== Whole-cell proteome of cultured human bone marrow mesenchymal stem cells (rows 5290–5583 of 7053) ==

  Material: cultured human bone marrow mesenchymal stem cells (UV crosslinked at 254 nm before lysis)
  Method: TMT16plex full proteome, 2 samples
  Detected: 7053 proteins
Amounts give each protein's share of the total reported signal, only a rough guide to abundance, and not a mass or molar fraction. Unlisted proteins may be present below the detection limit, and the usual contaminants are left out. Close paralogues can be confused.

Aldehyde dehydrogenase family 3 member B1 (ALDH3B1) [P43353]: 21 ppm; TOX high mobility group box family member 4 (TOX4) [O94842]: 21 ppm; Polyphosphoinositide phosphatase (FIG4) [Q92562]: 21 ppm; Acyl-coenzyme A diphosphatase NUDT19 (NUDT19) [A8MXV4]: 21 ppm; TSC22 domain family protein 4 (TSC22D4) [Q9Y3Q8]: 21 ppm; Threonine synthase-like 1 (THNSL1) [Q8IYQ7]: 21 ppm; Tetratricopeptide repeat protein 39B (TTC39B) [Q5VTQ0]: 21 ppm; Zinc finger protein 354A (ZNF354A) [O60765]: 21 ppm; Alpha-1,3-mannosyl-glycoprotein 4-beta-N-acetylglucosaminyltransferase B (MGAT4B) [Q9UQ53]: 21 ppm; Prolyl 4-hydroxylase subunit alpha-3 (P4HA3) [Q7Z4N8]: 21 ppm; Thrombospondin-3 (THBS3) [F5H4Z8]: 21 ppm; Rho guanine nucleotide exchange factor 6 (ARHGEF6) [Q15052]: 21 ppm; Deoxynucleotidyltransferase terminal-interacting protein 1 (DNTTIP1) [H7C1M5]: 21 ppm; Rho-related GTP-binding protein RhoE (RND3) [P61587]: 20 ppm; 39S ribosomal protein L42, mitochondrial (MRPL42) [J3KPP0]: 20 ppm; Ubiquitin carboxyl-terminal hydrolase 40 (USP40) [Q9NVE5]: 20 ppm; COMM domain-containing protein 7 (COMMD7) [Q86VX2]: 20 ppm; Inositol polyphosphate 1-phosphatase (INPP1) [P49441]: 20 ppm; Mitochondrial ribosome-associated GTPase 1 (MTG1) [E7EVK2]: 20 ppm; Mitochondrial potassium channel ATP-binding subunit (ABCB8) [Q9NUT2]: 20 ppm; Type 2 phosphatidylinositol 4,5-bisphosphate 4-phosphatase (PIP4P2) [Q8N4L2]: 20 ppm; Serine/threonine-protein kinase Chk1 (CHEK1) [E7EPP6]: 20 ppm; H/ACA ribonucleoprotein complex subunit 2 (NHP2) [Q9NX24]: 20 ppm.
Aurora kinase B (AURKB) [J3KTD6]: 20 ppm; Interferon regulatory factor 2 (IRF2) [D6R9N5]: 20 ppm; tRNA-specific adenosine deaminase 1 (ADAT1) [Q9BUB4]: 20 ppm; Polyhomeotic-like protein 3 (PHC3) [Q8NDX5]: 20 ppm; Sideroflexin-4 (SFXN4) [Q6P4A7]: 20 ppm; WD repeat domain phosphoinositide-interacting protein 4 (WDR45) [A6NM71]: 20 ppm; Lysine-specific demethylase PHF2 (PHF2) [O75151]: 20 ppm; Actin-binding LIM protein 1 (ABLIM1) [A0A0A0MRL6]: 20 ppm; Mediator of RNA polymerase II transcription subunit 7 (MED7) [E5RIE8]: 20 ppm; Oxysterol-binding protein-related protein 10 (OSBPL10) [Q9BXB5]: 20 ppm; E3 ubiquitin-protein ligase PDZRN3 (PDZRN3) [Q9UPQ7]: 20 ppm; Roquin-1 (RC3H1) [Q5TC82]: 20 ppm; Cytochrome c oxidase assembly factor 1 homolog (COA1) [C9JA07]: 20 ppm; Leucine-rich repeat and calponin homology domain-containing protein 1 (LRCH1) [Q9Y2L9]: 20 ppm; Nck-associated protein 5-like (NCKAP5L) [H7C1V4]: 20 ppm; CCR4-NOT transcription complex subunit 7 (CNOT7) [Q9UIV1]: 20 ppm; Eukaryotic translation initiation factor 1 (EIF1) [K7EM18]: 20 ppm; Alpha-mannosidase (MAN2B2) [E9PCD7]: 20 ppm; NADH-cytochrome b5 reductase 2 (CYB5R2) [Q6BCY4]: 20 ppm; EKC/KEOPS complex subunit TPRKB (TPRKB) [Q9Y3C4]: 20 ppm; Thioredoxin reductase 2, mitochondrial (TXNRD2) [D3YTF8]: 20 ppm; Microsomal glutathione S-transferase 1 (MGST1) [P10620]: 20 ppm; Transporter (SLC6A6) [A0A087WY96]: 20 ppm.
Selenide, water dikinase 2 (SEPHS2) [J3KR58]: 20 ppm; DNA polymerase subunit gamma-1 (POLG) [P54098]: 20 ppm; Ubiquitin-like modifier-activating enzyme 7 (UBA7) [P41226]: 20 ppm; Probable ribosome biogenesis protein RLP24 (RSL24D1) [Q9UHA3]: 20 ppm, detected in 1 of 2; Histone-lysine N-methyltransferase EZH2 (EZH2) [Q15910]: 20 ppm; Protein YIF1B (YIF1B) [Q5BJH7]: 20 ppm; Spectrin beta chain, non-erythrocytic 2 (SPTBN2) [O15020]: 20 ppm; Heat shock 70 kDa protein 12A (HSPA12A) [O43301]: 20 ppm; Protein THEM6 (THEM6) [Q8WUY1]: 20 ppm; Mitochondrial ubiquitin ligase activator of NFKB 1 (MUL1) [Q969V5]: 20 ppm; DnaJ homolog subfamily B member 14 (DNAJB14) [Q8TBM8]: 20 ppm; Methyltransferase-like protein 7A (METTL7A) [F8VQX6]: 20 ppm; Angiomotin-like protein 1 (AMOTL1) [Q8IY63]: 20 ppm; Melanotransferrin (MELTF) [P08582]: 20 ppm; SH3KBP1 binding protein 1, isoform CRA_c (SHKBP1) [M0R2P6]: 20 ppm; Nucleolar protein 12 (NOL12) [Q9UGY1]: 20 ppm; C2 domain-containing protein 2 (C2CD2) [Q9Y426]: 20 ppm; SH3 domain-binding protein 5-like (SH3BP5L) [Q7L8J4]: 20 ppm; Vitamin K epoxide reductase domain-containing protein (E9PLN8): 20 ppm, detected in 1 of 2; tRNA pseudouridine(38/39) synthase (PUS3) [Q9BZE2]: 20 ppm; Ubiquitin carboxyl-terminal hydrolase (BAP1) [F8W6N3]: 20 ppm; Atrial natriuretic peptide receptor 2 (NPR2) [P20594]: 20 ppm; WD repeat-containing protein 76 (WDR76) [A0A0C4DFX7]: 20 ppm.
Kelch-like protein 42 (KLHL42) [F5H523]: 20 ppm; Uncharacterized protein (UPRT) [A0A0A0MRR5]: 20 ppm; Isobutyryl-CoA dehydrogenase, mitochondrial (ACAD8) [Q9UKU7]: 20 ppm; Kelch repeat and BTB domain-containing protein 2 (KBTBD2) [Q8IY47]: 20 ppm; Protein-L-isoaspartate O-methyltransferase domain-containing protein 1 (PCMTD1) [Q96MG8]: 20 ppm; Thymidine kinase, cytosolic (TK1) [P04183]: 20 ppm; Protein Hook homolog 2 (HOOK2) [Q96ED9]: 20 ppm; Histone acetyltransferase (KAT6A) [A5PLL3]: 20 ppm; Ligand-dependent nuclear receptor-interacting factor 1 (LRIF1) [Q5T3J3]: 20 ppm; Protein phosphatase inhibitor 2 (PPP1R2) [E7EMN6]: 20 ppm; Polypeptide N-acetylgalactosaminyltransferase 3 (GALNT3) [E7EUL0]: 20 ppm; Protein transport protein Sec61 subunit alpha isoform 2 (SEC61A2) [Q8TC24]: 20 ppm; Bromodomain-containing protein 1 (BRD1) [O95696]: 20 ppm; Death domain-associated protein 6 (DAXX) [Q9UER7]: 20 ppm; Protein unc-13 homolog B (UNC13B) [A0A0U1RRL2]: 20 ppm; Embryonic stem cell-specific 5-hydroxymethylcytosine-binding protein (HMCES) [D6R9T3]: 20 ppm; Pre-mRNA-splicing factor 38A (PRPF38A) [Q8NAV1]: 20 ppm; T-box transcription factor TBX15 (TBX15) [Q96SF7]: 20 ppm; Protein-lysine 6-oxidase (LOX) [P28300]: 20 ppm; Delta-aminolevulinic acid dehydratase (ALAD) [P13716]: 20 ppm; Guanine nucleotide exchange protein SMCR8 (SMCR8) [Q8TEV9]: 20 ppm; Serine/threonine-protein kinase Chk2 (CHEK2) [O96017]: 19 ppm; Inhibitor of growth protein (ING3) [E7ET07]: 19 ppm.
Thy-1 membrane glycoprotein (THY1) [E9PIM6]: 19 ppm; Charged multivesicular body protein 6 (CHMP6) [I3L4A1]: 19 ppm; Kidney mitochondrial carrier protein 1 (SLC25A30) [Q5SVS4]: 19 ppm; ATP-dependent (S)-NAD(P)H-hydrate dehydratase (NAXD) [Q8IW45]: 19 ppm; Transcription factor 12 (TCF12) [Q99081]: 19 ppm; Palmitoyltransferase ZDHHC13 (ZDHHC13) [Q8IUH4]: 19 ppm; Ras association domain-containing protein 1 (RASSF1) [Q9NS23]: 19 ppm; Oxysterol-binding protein-related protein 1 (OSBPL1A) [Q9BXW6]: 19 ppm; Ester hydrolase C11orf54 (C11orf54) [A0A087WT99]: 19 ppm; Fanconi anemia group G protein (FANCG) [O15287]: 19 ppm; DNA polymerase beta (POLB) [E5RIJ0]: 19 ppm; Gamma-tubulin complex component (TUBGCP5) [A0A087X1Z1]: 19 ppm; Metal transporter CNNM4 (CNNM4) [Q6P4Q7]: 19 ppm; OCIA domain-containing protein 2 (OCIAD2) [Q56VL3]: 19 ppm; Vacuolar protein sorting-associated protein 13D (VPS13D) [H3BLS7]: 19 ppm; Protein canopy homolog 2 (CNPY2) [Q9Y2B0]: 19 ppm, detected in 1 of 2; Zinc finger SWIM domain-containing protein 8 (ZSWIM8) [A7E2V4]: 19 ppm; Phosphatidylserine decarboxylase proenzyme, mitochondrial (PISD) [H0Y7P7]: 19 ppm; Translation initiation factor IF-3, mitochondrial (MTIF3) [Q9H2K0]: 19 ppm; Chromosome 12 open reading frame 43, isoform CRA_a (C12orf43) [F5H7W8]: 19 ppm; Programmed cell death protein 2 (PDCD2) [F5H4V9]: 19 ppm; Phosphatidate phosphatase LPIN1 (LPIN1) [Q14693]: 19 ppm; DENN domain-containing protein 3 (DENND3) [A2RUS2]: 19 ppm.
Chromobox protein homolog 6 (CBX6) [B0QXZ6]: 19 ppm; Asparagine synthetase domain-containing protein 1 (ASNSD1) [Q9NWL6]: 19 ppm, detected in 1 of 2; Ribosomal protein S6 kinase (RPS6KA5) [A0A0A0MQV2]: 19 ppm; SET and MYND domain-containing protein 4 (SMYD4) [I3L428]: 19 ppm; HAUS augmin-like complex subunit 2 (HAUS2) [Q9NVX0]: 19 ppm; Small VCP/p97-interacting protein (SVIP) [Q8NHG7]: 19 ppm; Glucoside xylosyltransferase 1 (GXYLT1) [Q4G148]: 19 ppm; DNA helicase MCM8 (MCM8) [Q9UJA3]: 19 ppm; Arginine-hydroxylase NDUFAF5, mitochondrial (NDUFAF5) [Q5TEU4]: 19 ppm; Nucleoside diphosphate kinase (NME4) [F2Z2X0]: 19 ppm; Sodium-dependent phosphate transport protein 2C (SLC34A3) [Q8N130]: 19 ppm; Fibronectin type III and SPRY domain-containing protein 1 (FSD1) [M0R366]: 19 ppm; Centrosomal protein of 44 kDa (CEP44) [Q9C0F1]: 19 ppm; Tectonin beta-propeller repeat-containing protein 2 (TECPR2) [O15040]: 19 ppm; La-related protein 6 (LARP6) [Q9BRS8]: 19 ppm; Putative peptidyl-tRNA hydrolase PTRHD1 (PTRHD1) [Q6GMV3]: 19 ppm; Probable RNA/DNA demethylase ALKBH6 (ALKBH6) [Q3KRA9]: 19 ppm; Pannexin-1 (PANX1) [Q96RD7]: 19 ppm; tRNA selenocysteine 1-associated protein 1 (TRNAU1AP) [Q9NX07]: 19 ppm; Ubiquitin carboxyl-terminal hydrolase 33 (USP33) [Q8TEY7]: 19 ppm; TraB domain-containing protein (TRABD) [J3KPT4]: 19 ppm; Protein CEBPZOS (CEBPZOS) [A8MTT3]: 19 ppm; Mdm2-binding protein (MTBP) [Q96DY7]: 19 ppm.
HCG1643764, isoform CRA_b (ZNF574) [A0A0C4DFM2]: 19 ppm; DnaJ homolog subfamily C member 17 (DNAJC17) [Q9NVM6]: 19 ppm; Cyclin-Y (CCNY) [Q8ND76]: 19 ppm; Adhesion G protein-coupled receptor L4 (ADGRL4) [Q9HBW9]: 19 ppm; [Pyruvate dehydrogenase (acetyl-transferring)] kinase isozyme 1, mitochondrial (PDK1) [Q15118]: 19 ppm; N-acylethanolamine-hydrolyzing acid amidase (NAAA) [D6R9S9]: 19 ppm; DnaJ homolog subfamily B member 9 (DNAJB9) [Q9UBS3]: 19 ppm; DNA dC->dU-editing enzyme APOBEC-3B (APOBEC3B) [B0QYD3]: 19 ppm; 2-oxoglutarate and iron-dependent oxygenase domain-containing protein 3 (OGFOD3) [Q6PK18]: 19 ppm; Deoxyribonuclease-2-alpha (DNASE2) [O00115]: 19 ppm; COMM domain-containing protein 9 (COMMD9) [Q9P000]: 19 ppm; Insulin receptor substrate 2 (IRS2) [Q9Y4H2]: 19 ppm; Guanine nucleotide-binding protein subunit alpha-12 (GNA12) [Q03113]: 19 ppm; Replication protein A 14 kDa subunit (RPA3) [B5MC59]: 19 ppm; Intraflagellar transport protein 140 homolog (IFT140) [Q96RY7]: 19 ppm; Transcription initiation factor TFIID subunit 8 (TAF8) [Q7Z7C8]: 19 ppm; Cysteine-rich protein 1 (CRIP1) [P50238]: 19 ppm; Ganglioside-induced differentiation-associated protein 1 (GDAP1) [Q8TB36]: 19 ppm; Hermansky-Pudlak syndrome 5 protein (HPS5) [G3V159]: 19 ppm; Dixin (DIXDC1) [Q155Q3]: 19 ppm; Calcium/calmodulin-dependent protein kinase type 1D (CAMK1D) [Q8IU85]: 19 ppm; HCLS1-associated protein X-1 (HAX1) [O00165]: 19 ppm; Centrosome-associated protein CEP250 (CEP250) [Q9BV73]: 19 ppm.
Protein APCDD1-like (APCDD1L) [Q8NCL9]: 19 ppm; Nucleoplasmin-3 (NPM3) [O75607]: 19 ppm; Condensin-2 complex subunit H2 (NCAPH2) [A0A0A6YYG7]: 19 ppm; Carbohydrate sulfotransferase 3 (CHST3) [Q7LGC8]: 19 ppm; Tropomodulin 2 (Neuronal), isoform CRA_a (TMOD2) [G5EA42]: 19 ppm; Chromatin-remodeling ATPase INO80 (INO80) [Q9ULG1]: 19 ppm; RNA-binding protein 45 (RBM45) [Q8IUH3]: 19 ppm; Sentrin-specific protease 6 (SENP6) [Q9GZR1]: 19 ppm; Transcription initiation factor TFIID subunit 1 (TAF1) [P21675]: 19 ppm; DNA-binding protein RFX5 (RFX5) [F8W689]: 18 ppm; Histone RNA hairpin-binding protein (SLBP) [E7EUV9]: 18 ppm; Pleckstrin homology domain-containing family O member 2 (PLEKHO2) [Q8TD55]: 18 ppm; UPF0690 protein C1orf52 (C1orf52) [Q8N6N3]: 18 ppm; Zinc finger protein-like 1 (ZFPL1) [O95159]: 18 ppm; E3 ubiquitin-protein ligase MARCHF5 (MARCHF5) [Q9NX47]: 18 ppm; Tubulin epsilon chain (TUBE1) [Q9UJT0]: 18 ppm; Selenoprotein N (SEPN1) [H9KV50]: 18 ppm; Transmembrane protein 245 (TMEM245) [Q9H330]: 18 ppm; Peroxisome biogenesis factor 1 (PEX1) [A0A0C4DG33]: 18 ppm; Histone-lysine N-methyltransferase SETD1A (SETD1A) [O15047]: 18 ppm; Cullin-associated NEDD8-dissociated protein 2 (CAND2) [O75155]: 18 ppm; Ephrin type-B receptor 4 (EPHB4) [P54760]: 18 ppm; AN1-type zinc finger protein 2B (ZFAND2B) [A0A087X0D9]: 18 ppm.
Erythroid differentiation-related factor 1 (EDRF1) [H0Y353]: 18 ppm; Gamma-tubulin complex component 6 (TUBGCP6) [Q96RT7]: 18 ppm; Phosphatidylserine synthase 1 (PTDSS1) [P48651]: 18 ppm; UBX domain-containing protein 8 (UBXN8) [A0A087WT23]: 18 ppm; Serine/threonine/tyrosine-interacting-like protein 2 (STYXL2) [Q5VZP5]: 18 ppm, detected in 1 of 2; Biogenesis of lysosome-related organelles complex 1 subunit 1 (BLOC1S1) [P78537]: 18 ppm; Caspase recruitment domain-containing protein 19 (CARD19) [Q96LW7]: 18 ppm; Lysine-specific demethylase 6A (KDM6A) [A0A087X0R0]: 18 ppm; Iron-sulfur cluster assembly 1 homolog, mitochondrial (ISCA1) [Q9BUE6]: 18 ppm; Mothers against decapentaplegic homolog 5 (SMAD5) [Q99717]: 18 ppm; Geminin (GMNN) [E2QRF9]: 18 ppm; Large ribosomal subunit protein mL53 (MRPL53) [Q96EL3]: 18 ppm; Clathrin light chain A (CLTA) [C9J8P9]: 18 ppm; Nuclear factor of activated T-cells, cytoplasmic 4 (NFATC4) [Q14934]: 18 ppm; Zinc finger protein 629 (ZNF629) [Q9UEG4]: 18 ppm; Autophagy-related protein 2 homolog A (ATG2A) [H7C3T2]: 18 ppm; Mediator of RNA polymerase II transcription subunit 24 (MED24) [A0A0B4J1W0]: 18 ppm; Trafficking protein particle complex subunit 13 (TRAPPC13) [A5PLN9]: 18 ppm; Alternative protein MKKS (MKKS) [Q9HB66]: 18 ppm; Zinc finger protein 36, C3H1 type-like 2 (ZFP36L2) [A0A087WUU9]: 18 ppm; CDK2-associated and cullin domain-containing protein 1 (CACUL1) [Q86Y37]: 18 ppm; Zinc finger CCHC-type and RNA binding motif 1, isoform CRA_b (ZCRB1) [G3V1V1]: 18 ppm; Kelch domain-containing protein 2 (KLHDC2) [G3V2H2]: 18 ppm.
ADP-ribosylation factor-binding protein GGA3 (GGA3) [Q9NZ52]: 18 ppm; E3 SUMO-protein ligase NSE2 (NSMCE2) [E5RFJ1]: 18 ppm; Ras-related C3 botulinum toxin substrate 2 (RAC2) [P15153]: 18 ppm; Pleckstrin homology domain-containing family F member 1 (PLEKHF1) [K7ELB8]: 18 ppm; Solute carrier family 53 member 1 (XPR1) [Q9UBH6]: 18 ppm; Beta-1,4-galactosyltransferase 7 (B4GALT7) [Q9UBV7]: 18 ppm, detected in 1 of 2; Transcription factor Jun (JUN) [P05412]: 18 ppm; Inactive tyrosine-protein kinase transmembrane receptor ROR1 (ROR1) [A0A0A0MTJ5]: 18 ppm; Protein BANP (BANP) [Q8N9N5]: 18 ppm; Ribosome assembly protein METTL17, mitochondrial (METTL17) [Q9H7H0]: 18 ppm; Zinc finger protein 143 (ZNF143) [E7EN86]: 18 ppm, detected in 1 of 2; Protein salvador homolog 1 (SAV1) [H0YJH0]: 18 ppm; Mothers against decapentaplegic homolog 3 (SMAD3) [P84022]: 18 ppm; Probable serine carboxypeptidase CPVL (CPVL) [Q9H3G5]: 18 ppm; Serine/threonine-protein kinase A-Raf (ARAF) [P10398]: 18 ppm; Transmembrane anterior posterior transformation protein 1 homolog (TAPT1) [Q6NXT6]: 18 ppm; Myopalladin (MYPN) [A0A087WX60]: 18 ppm; Fasciculation and elongation protein zeta-2 (FEZ2) [Q9UHY8]: 18 ppm; Methionine-R-sulfoxide reductase B3 (MSRB3) [F5H199]: 18 ppm; Transmembrane protein 205 (TMEM205) [K7ELQ9]: 18 ppm; Coiled-coil domain-containing protein 9B (CCDC9B) [Q6ZUT6]: 18 ppm; Sodium/myo-inositol cotransporter (SLC5A3) [P53794]: 18 ppm; Shiftless antiviral inhibitor of ribosomal frameshifting protein (SHFL) [Q9NUL5]: 18 ppm, detected in 1 of 2.
Ceramide glucosyltransferase (UGCG) [Q16739]: 18 ppm; Ankyrin repeat and SOCS box protein 6 (ASB6) [F6TX30]: 18 ppm; Lysyl oxidase homolog 1 (LOXL1) [Q08397]: 18 ppm; ADP/ATP translocase 1 (SLC25A4) [P12235]: 18 ppm; Centrosomal protein of 152 kDa (CEP152) [O94986]: 18 ppm; D-beta-hydroxybutyrate dehydrogenase, mitochondrial (BDH1) [Q02338]: 18 ppm; Glycoprotein endo-alpha-1,2-mannosidase (MANEA) [Q5SRI9]: 18 ppm; Calcium-independent phospholipase A2-gamma (PNPLA8) [A0A0C4DG51]: 18 ppm; Fibulin-2 (FBLN2) [P98095]: 18 ppm; Rap guanine nucleotide exchange factor 1 (RAPGEF1) [Q13905]: 18 ppm; Glutathione-specific gamma-glutamylcyclotransferase 2 (CHAC2) [Q8WUX2]: 18 ppm; FYVE, RhoGEF and PH domain-containing protein 1 (FGD1) [P98174]: 18 ppm; Death domain-containing protein CRADD (CRADD) [P78560]: 18 ppm; Teneurin-2 (TENM2) [Q9NT68]: 18 ppm; Adenylate kinase isoenzyme 6 (AK6) [Q9Y3D8]: 18 ppm; E3 ubiquitin-protein ligase AMFR (AMFR) [H3BRK9]: 18 ppm; Bromodomain-containing protein 9 (BRD9) [Q9H8M2]: 18 ppm; Zinc finger protein 618 (ZNF618) [Q5T7W0]: 18 ppm; DNA polymerase epsilon subunit 3 (POLE3) [Q9NRF9]: 18 ppm; Myeloid leukemia factor 2 (MLF2) [Q15773]: 17 ppm; NADH dehydrogenase [ubiquinone] 1 alpha subcomplex subunit 5 (NDUFA5) [A0A087X1G1]: 17 ppm; BEN domain-containing protein 3 (BEND3) [Q5T5X7]: 17 ppm; Lethal(3)malignant brain tumor-like protein 3 (L3MBTL3) [Q96JM7]: 17 ppm.
AT-rich interactive domain-containing protein 5B (ARID5B) [Q14865]: 17 ppm; Microprocessor complex subunit DGCR8 (DGCR8) [Q8WYQ5]: 17 ppm; Little elongation complex subunit 1 (ICE1) [Q9Y2F5]: 17 ppm; E3 ubiquitin-protein ligase RNF220 (RNF220) [Q5TDE7]: 17 ppm; PAX-interacting protein 1 (PAXIP1) [Q6ZW49]: 17 ppm; Nuclear distribution protein nudE-like 1 (NDEL1) [Q9GZM8]: 17 ppm; Interleukin-1 receptor accessory protein (IL1RAP) [Q9NPH3]: 17 ppm; TBC1 domain family member 25 (TBC1D25) [Q3MII6]: 17 ppm; REST corepressor 3 (RCOR3) [Q9P2K3]: 17 ppm; Transmembrane protein 9 (TMEM9) [B1ALM5]: 17 ppm; Protein Hikeshi (HIKESHI) [Q53FT3]: 17 ppm, detected in 1 of 2; NADH-ubiquinone oxidoreductase chain 5 (MT-ND5) [P03915]: 17 ppm; Mitochondrial dicarboxylate carrier (B4DLN1): 17 ppm; Mitochondrial import inner membrane translocase subunit Tim9 (TIMM9) [Q9Y5J7]: 17 ppm; Origin recognition complex subunit 6 (ORC6) [Q9Y5N6]: 17 ppm; 3-oxoacyl-[acyl-carrier-protein] synthase, mitochondrial (OXSM) [Q9NWU1]: 17 ppm; Phospholipid-transporting ATPase IF (ATP11B) [Q9Y2G3]: 17 ppm; Polypeptide N-acetylgalactosaminyltransferase 6 (GALNT6) [Q8NCL4]: 17 ppm; 3'-5' exoribonuclease HELZ2 (HELZ2) [Q9BYK8]: 17 ppm; Zinc finger protein 768 (ZNF768) [H3BS42]: 17 ppm; Cytochrome b5 (CYB5A) [P00167]: 17 ppm; Max-binding protein MNT (MNT) [Q99583]: 17 ppm; Hsp90 co-chaperone Cdc37-like 1 (CDC37L1) [B1AL69]: 17 ppm.
Collagen alpha-2(XI) chain (COL11A2) [A0A0C4DFS1]: 17 ppm; Nocturnin (NOCT) [Q9UK39]: 17 ppm; WD and tetratricopeptide repeats protein 1 (WDTC1) [Q8N5D0]: 17 ppm; Chromosome 10 open reading frame 61 (TCTN3) [A0A0C4DFN5]: 17 ppm; Protein SCAI (SCAI) [Q8N9R8]: 17 ppm; Glycoprotein integral membrane protein 1 (GINM1) [Q9NU53]: 17 ppm; PRKR-interacting protein 1 (PRKRIP1) [Q9H875]: 17 ppm; Transcription factor AP-4 (TFAP4) [Q01664]: 17 ppm; DNA-directed RNA polymerase II subunit RPB7 (POLR2G) [P62487]: 17 ppm; Prickle-like protein 1 (PRICKLE1) [Q96MT3]: 17 ppm; Protein-S-isoprenylcysteine O-methyltransferase (ICMT) [O60725]: 17 ppm; Ras-related protein Rab-7L1 (RAB29) [O14966]: 17 ppm; NADH dehydrogenase [ubiquinone] 1 beta subcomplex subunit 7 (NDUFB7) [P17568]: 17 ppm; Collagen alpha-1(XVIII) chain (COL18A1) [H7BXV5]: 17 ppm; 2-amino-3-ketobutyrate coenzyme A ligase, mitochondrial (GCAT) [O75600]: 17 ppm; Ribonuclease T2 (RNASET2) [A0A087WZM2]: 17 ppm; Zinc finger protein 106 (ZNF106) [Q9H2Y7]: 17 ppm; Rabenosyn-5 (RBSN) [Q9H1K0]: 17 ppm.